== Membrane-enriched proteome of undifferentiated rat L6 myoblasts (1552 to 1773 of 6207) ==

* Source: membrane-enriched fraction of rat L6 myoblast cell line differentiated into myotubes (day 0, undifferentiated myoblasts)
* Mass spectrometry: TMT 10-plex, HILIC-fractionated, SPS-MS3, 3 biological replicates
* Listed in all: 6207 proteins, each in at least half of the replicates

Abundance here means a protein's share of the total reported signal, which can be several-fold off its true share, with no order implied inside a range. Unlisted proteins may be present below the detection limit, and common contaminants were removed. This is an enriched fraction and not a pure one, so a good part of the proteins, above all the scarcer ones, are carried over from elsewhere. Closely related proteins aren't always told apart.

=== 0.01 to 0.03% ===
Abca2 (Isoform of Q9ESR9, ATP-binding cassette sub-family A member 2) [G3V7X4]; Abcd4 (Protein Abcd4) [D4A576]; Aco1 (Isoform of Q63270, Aconitate hydratase) [G3V6S2]; Actr2 (Actin-related protein 2) [Q5M7U6]; Adcy2 (Adenylate cyclase type 2) [P26769]; Adss (Adenylosuccinate synthetase isozyme 2) [D4AEP0]; Afdn (Afadin) [O35889]; Agl (Amylo-1, 6-glucosidase, 4-alpha-glucanotransferase (Glycogen debranching enzyme, glycogen storage disease type III) (Predicted), isoform CRA_a) [D4AEH9]; Ago2 (Isoform of Q9QZ81, Protein argonaute-2) [F1LRP7]; Ahcyl1 (S-adenosylhomocysteine hydrolase-like protein 1) [B5DFN2]; Akap1 (Isoform of O88884, A kinase (PRKA) anchor protein 1, isoform CRA_b) [D4A9M6]; Akt1 (RAC-alpha serine/threonine-protein kinase) [P47196]; Akt2 (RAC-beta serine/threonine-protein kinase) [P47197]; Aldh6a1 (Isoform of Q02253, Aldehyde dehydrogenase family 6, subfamily A1, isoform CRA_b) [G3V7J0]; Antxr2 (Protein Antxr2) [F1LT78]; Anxa5 (Annexin A5) [P14668]; Api5 (Api5 protein) [B1WC49]; Aplp2 (Isoform of P15943, Amyloid-like protein 2) [M0RDX2]; Apoo (Protein Apoo) [M0R7V3]; Aqr (Aqr protein) [A3KNA0]; Arfgef1 (Brefeldin A-inhibited guanine nucleotide-exchange protein 1) [D4A631]; Arpc5 (Actin-related protein 2/3 complex subunit 5) [Q4KLF8]; Atic (Bifunctional purine biosynthesis protein ATIC) [O35567].
Atp5po (ATP synthase peripheral stalk subunit OSCP, mitochondrial) [Q06647]; Atp6ap2 (Renin receptor) [Q6AXS4]; Atp6v1a (Protein Atp6v1a) [D4A133]; Atp6v1b2 (V-type proton ATPase subunit B, brain isoform) [P62815]; Atp6v1h (Protein Atp6v1h) [A0A0G2K9J2]; B3galt6 (Protein B3galt6) [D3ZQC1]; B4galt7 (Protein B4galt7) [A0A0G2K4C0]; Bclaf1 (Isoform of B0K035, BCL2-associated transcription factor 1, isoform CRA_a) [B1WC16]; Bfar (Bifunctional apoptosis regulator) [Q5PQN2]; Bysl (Isoform of Q80WL2, Bystin) [M0RDF7]; C1r (C1r protein) [B5DEH7]; Calcrl (Calcitonin gene-related peptide type 1 receptor) [Q63118]; Capza1 (F-actin-capping protein subunit alpha-1) [B2GUZ5]; Capzb (Isoform of Q5XI32, F-actin-capping protein subunit beta) [A0A0G2JYB1]; Cd276 (CD276 antigen) [Q7TPB4]; Clasp1 (Protein Clasp1) [A0A0G2JUI5]; Clstn1 (Calsyntenin-1) [Q6Q0N0]; Cnn2 (Calponin) [D3ZRX9]; Cox6a1 (Cytochrome c oxidase subunit 6A1, mitochondrial) [P10818]; Cox6c2 (Cytochrome c oxidase subunit 6C-2) [P11951]; Cpe (Carboxypeptidase E) [P15087]; Crabp2 (Cellular retinoic acid-binding protein 2) [P51673]; Cul3 (Cullin-3) [B5DF89].
Cyp4f5 (Cytochrome P450 4F5) [P51870]; Cyr61 (Isoform of Q9ES72, Cysteine rich protein 61) [Q66HT5]; Dbn1 (Drebrin) [Q07266]; Ddah1 (N(G),N(G)-dimethylarginine dimethylaminohydrolase 1) [O08557]; Derl1 (Protein Derl1) [F7FNS3]; Dhrsx (Dhrsx protein) [B2RZ76]; Dnajb4 (DnaJ (Hsp40) homolog, subfamily B, member 4) [Q5XIP0]; Dock4 (Protein Dock4) [F1LZ81]; Dpy19l4 (Protein Dpy19l4) [D3Z939]; Dynll1 (Dynein light chain 1, cytoplasmic) [P63170]; Eea1 (Protein Eea1) [A0A0G2K051]; Eef1d (Elongation factor 1-delta) [Q68FR9]; Eif3m (Eukaryotic translation initiation factor 3 subunit M) [D3ZAZ0]; Erp29 (Endoplasmic reticulum resident protein 29) [P52555]; Etf1 (Eukaryotic peptide chain release factor subunit 1) [Q5U2Q7]; Exoc3 (Exocyst complex component 3) [Q62825]; Exoc4 (Exocyst complex component 4) [Q62824]; Fads1 (Acyl-CoA (8-3)-desaturase) [Q920R3]; Fam20c (FAM20C) [B1WBN7]; Fam69a (Protein Fam69a) [F1LML6]; Farsb (Phenylalanyl-tRNA synthetase, beta subunit) [Q68FT7]; Fhl2 (Four and a half LIM domains protein 2) [O35115]; Fis1 (Mitochondrial fission 1 protein) [P84817].
Fkbp9 (Peptidyl-prolyl cis-trans isomerase FKBP9) [Q66H94]; Flrt3 (Leucine-rich repeat transmembrane protein FLRT3) [B1H234]; Frk (Tyrosine-protein kinase FRK) [Q62662]; Fundc2 (Protein Fundc2) [D3ZAQ0]; Fzd1 (Isoform of Q08463, Frizzled homolog 1 (Drosophila)) [G3V833]; Galns (N-acetylgalactosamine-6-sulfatase) [Q32KJ6]; Gatad2b (GATA zinc finger domain containing 2B) [Q4V8E1]; Gfm1 (Elongation factor G, mitochondrial) [Q07803]; Glb1 (Beta-galactosidase) [D3ZUM4]; Glrx3 (Glutaredoxin-3) [Q9JLZ1]; Glt8d1 (Isoform of Q6AYF6, Da2-24) [Q7TP03]; Gnao1 (Guanine nucleotide-binding protein G(o) subunit alpha) [P59215]; Gnb1 (Guanine nucleotide-binding protein G(I)/G(S)/G(T) subunit beta-1) [P54311]; Gps1 (Isoform of P97834, COP9 signalosome complex subunit 1) [A0A0G2JT06]; Gpx8 (Glutathione peroxidase) [D3ZPW7]; H1fx (Protein H1fx) [D3ZIX4]; Hbs1l (Isoform of Q6AXM7, HBS1-like protein) [A0A0G2K2P6]; Hebp1 (Hebp1 protein) [B4F7C7]; Herc2 (Protein Herc2) [A0A0G2JUC9]; Hnrnpr (Heterogeneous nuclear ribonucleoprotein R) [Q566E4]; Hprt1 (Hypoxanthine-guanine phosphoribosyltransferase) [P27605]; Hsd17b10 (Isoform of O70351, 3-hydroxyacyl-CoA dehydrogenase type-2) [B0BMW2]; Hspbp1 (Hsp70-binding protein 1) [Q6IMX7].
Htt (Isoform of P51111, Huntingtin) [G3V9P7]; Idh3B (Isocitrate dehydrogenase [NAD] subunit beta, mitochondrial) [Q68FX0]; Ipo11 (Protein Ipo11) [M0R8E8]; Khdrbs1 (KH domain-containing, RNA-binding, signal transduction-associated protein 1) [Q91V33]; Kif1b (Kinesin-like protein KIF1B) [O88658]; Lamb2 (Isoform of P15800, Laminin subunit beta-2) [M0R6K0]; Lamtor3 (Ragulator complex protein LAMTOR3) [Q5U204]; Lmo7 (Protein Lmo7) [A0A0G2K8R3]; LOC100294508 (Protein LOC100294508) [F1M4J1]; LOC100362453 (Serine/threonine-protein phosphatase) [A0A0G2JYA4]; LOC100909752 (Procollagen, type XV, isoform CRA_a) [A0A0G2JV12]; LOC100910540 (Protein LOC100910540) [G3V656]; LOC100911130 (Protein LOC100911130) [D4ACA5]; LOC102556337 (Isoform of Q4KM98, Protein LOC102556337) [A0A0G2K2M2]; LOC683961 (Protein LOC683961) [M0RCY2]; Lox (Protein-lysine 6-oxidase) [P16636]; Lrrc8b (Protein Lrrc8b) [D4A758]; Lrrc8d (Isoform of Q5U308, Volume-regulated anion channel subunit LRRC8D) [A0A0H2UHA3]; Map1a (Isoform of P34926, Microtubule-associated protein 1A) [A0A0G2K5C6]; Map4k5 (Mitogen-activated protein kinase kinase kinase kinase) [D3ZHL6]; Megf8 (Isoform of Q9QYP0, Multiple epidermal growth factor-like domains protein 8) [R9PXW3]; Mesd (LRP chaperone MESD) [Q5U2R7]; Met (Isoform of P97523, Receptor protein-tyrosine kinase) [A0A0G2JY19].
Mfsd1 (Protein Mfsd1) [D3ZV75]; Mgea5 (Isoform of Q8VIJ5, Protein O-GlcNAcase) [A0A0H2UI10]; Mgrn1 (Isoform of Q5XIQ4, E3 ubiquitin-protein ligase MGRN1) [D3ZEH9]; Mon2 (Protein Mon2) [D3ZCG3]; Mprip (Isoform of Q9ERE6, Myosin phosphatase Rho-interacting protein) [G3V9F3]; Mrpl37 (Large ribosomal subunit protein mL37) [Q6AXT0]; Mrps35 (Mitochondrial ribosomal protein S35 (Predicted)) [D4A9Z6]; Mrps5 (Mitochondrial ribosomal protein S5 (Predicted)) [D3ZYT2]; Naga (Alpha-N-acetylgalactosaminidase) [Q66H12]; Nagpa (Protein Nagpa) [G3V6D1]; Ncbp1 (Nuclear cap-binding protein subunit 1) [Q56A27]; Ndufa11 (NADH dehydrogenase [ubiquinone] 1 alpha subcomplex subunit 11) [Q80W89]; Ndufa2 (NADH dehydrogenase [ubiquinone] 1 alpha subcomplex subunit 2) [D3ZS58]; Ndufaf2 (Protein Ndufaf2) [A0A0G2JZF6]; Ndufb6 (NADH dehydrogenase (Ubiquinone) 1 beta subcomplex, 6 (Predicted)) [D3ZZ21]; Ndufb9 (NADH dehydrogenase (Ubiquinone) 1 beta subcomplex, 9) [B2RYW3]; Nedd8 (Isoform of Q71UE8, NEDD8) [A0A0G2K4G3]; Nme2 (Nucleoside diphosphate kinase B) [P19804]; Nploc4 (Isoform of Q9ES54, Nuclear protein localization protein 4 homolog) [A0A0G2JU66]; Npm1 (Nucleophosmin) [P13084]; Nrap (Protein Nrap) [D4A4K6]; Nrm (Nurim) [Q6MG14]; Osbp (Oxysterol-binding protein) [D4A9D8].
P3h1 (Isoform of Q9R1J8, Leprecan 1, isoform CRA_c) [A0A0G2K199]; Pacsin3 (Protein Pacsin3) [G3V9N7]; Pam (Peptidylglycine alpha-amidating monooxygenase) [P14925]; Parp1 (Poly [ADP-ribose] polymerase 1) [P27008]; Parp3 [Q5U2U3]; Parva (Isoform of Q9HB97, Alpha-parvin) [G3V818]; Pdlim4 (Isoform of P36202, PDZ and LIM domain protein 4) [M0R4H5]; Picalm (Isoform of O55012, Phosphatidylinositol binding clathrin assembly protein, isoform CRA_a) [A0A0G2JTT2]; Pigs (GPI-anchor transamidase component PIGS) [Q5XI31]; Plgrkt (Plasminogen receptor (KT)) [D4ACN8]; Plxna2 (Protein Plxna2) [D3ZWP6]; Plxna3 (Plexin-A3) [D3ZPX4]; Pnpla8 (Calcium-independent phospholipase A2-gamma) [D3ZRC4]; Pold1 (Isoform of O54747, DNA polymerase) [G3V8M1]; Pom121 (Isoform of P52591, Nuclear envelope pore membrane protein POM 121) [G3V659]; Postn (Periostin, osteoblast specific factor (Predicted), isoform CRA_a) [D3ZAF5]; Ppan (Peter pan homolog (Drosophila)) [Q5FVQ2]; Prdx1l1 (Peroxiredoxin-1) [A0A0G2K3Z9]; Prkdc (Protein Prkdc) [D3ZTN0]; Prmt5 (Protein arginine N-methyltransferase 5) [D4A0E8]; Prr14 (Protein Prr14) [D3ZWF4]; Psmd6 (Proteasome (Prosome, macropain) 26S subunit, non-ATPase, 6) [Q6PCT9]; Ptcd3 (Protein Ptcd3) [A0A0G2JU15].
Ptges3 (Isoform of P83868, Prostaglandin E synthase 3) [B2GV92]; Pus1 (Isoform of Q4KM92, tRNA pseudouridine synthase) [B1WBN5]; Rab12 (Ras-related protein Rab-12) [P35284]; Rab34 (Ras-related protein Rab-34) [Q5U1Y1]; Rangap1 (Protein Rangap1) [F1MAA5]; Rasa1 (Ras GTPase-activating protein 1) [P50904]; Recql (ATP-dependent DNA helicase Q1) [Q6AYJ1]; RGD1310352 (Protein RGD1310352) [D3ZQ77]; Rlc-a (Myosin regulatory light chain RLC-A) [P13832]; Rnf6 (Protein Rnf6) [D3ZRG6]; Rrm1 (Ribonucleoside-diphosphate reductase) [Q5U2Q5]; Scyl2 (Protein Scyl2) [A0A0G2JVC2]; Sdhb (Succinate dehydrogenase [ubiquinone] iron-sulfur subunit, mitochondrial) [P21913]; Senp3 (Protein Senp3) [G3V7S5]; Septin2 (Septin-2) [Q91Y81]; Sgca (Protein Sgca) [D3ZDQ9]; Sgcb (Protein Sgcb) [A0A0G2K1V7]; Sh3pxd2b (Protein Sh3pxd2b) [D3ZAF9]; Slc30a9 (Protein Slc30a9) [D3ZWW5]; Slc6a6 (Isoform of P31643, Transporter) [A0A0G2K227]; Slc7a6 (Y+L amino acid transporter 2) [D3ZMM8]; Smarcc2 (Protein Smarcc2) [D4A510]; Smu1 (Isoform of Q99M63, Smu-1 suppressor of mec-8 and unc-52 homolog (C. elegans)) [G3V702].
Snrpd2 (Protein Snrpd2) [B5DES0]; Snx7 (Protein Snx7) [Q66H41]; Sppl2a (Protein Sppl2a) [D3ZNG3]; Srcap (Snf2-related CREBBP activator protein) [M0R750]; Srsf2 (Serine/arginine-rich splicing factor 2) [Q6PDU1]; Srsf5 (Serine/arginine-rich splicing factor 5) [Q09167]; Srsf7 (Protein Srsf7) [D4A720]; Steap2 (Protein Steap2) [D4A6H3]; Stx6 (Syntaxin-6) [Q63635]; Stxbp1 (Syntaxin-binding protein 1) [P61765]; Sulf2 (Protein Sulf2) [Q3L472]; Sumo3 (Small ubiquitin-related modifier 3) [Q5XIF4]; Tanc1 (Isoform of Q6F6B3, Protein TANC1) [G3V917]; Taok2 (Isoform of Q9JLS3, Serine/threonine-protein kinase TAO2) [A0A0G2K1M0]; Tbc1d10b (Protein Tbc1d10b) [D3ZSY8]; Tbc1d9b (Protein Tbc1d9b) [F1LRL4]; Tbl3 (Transducin beta-like protein 3) [Q5U2W5]; Tes (Testin) [Q2LAP6]; Tgoln2 (Isoform of P19814, Protein Tgoln2) [Z4YNL3]; Thoc2 (Protein Thoc2) [A0A0G2K8V3]; Thop1 (Thimet oligopeptidase) [P24155]; Timp2 (Metalloproteinase inhibitor 2) [P30121]; Tmem230 (Transmembrane protein 230) [Q5BJP5].
Tmem263 (Protein Tmem263) [B2RZ08]; Tnfsf18 (Protein Tnfsf18) [D4A3I1]; Trip11 (Protein Trip11) [D4ABD7]; Ttc1 (Protein Ttc1) [Q66H09]; Tuba1a (Tubulin alpha-1A chain) [P68370]; Tubgcp2 (A disintegrin and metalloprotease domain 8 (Predicted), isoform CRA_b) [B2RYP8]; Txndc15 (Thioredoxin domain-containing protein 15) [Q5BJT4]; Txnrd1 (Thioredoxin reductase 1, cytoplasmic) [O89049]; U2surp (Protein U2surp) [D3ZAI0]; Ube3a (Protein Ube3a) [F1M7B8]; Umps (Protein Umps) [Q4QQS7]; Usp24 (Protein Usp24) [F1LSM0]; Wdr11 (Protein Wdr11) [D3Z9L5]; Wfs1 (Protein Wfs1) [E9PT53]; Zc3hav1 (Isoform of Q8K3Y6, Zinc finger CCCH-type antiviral protein 1) [F7F0B1].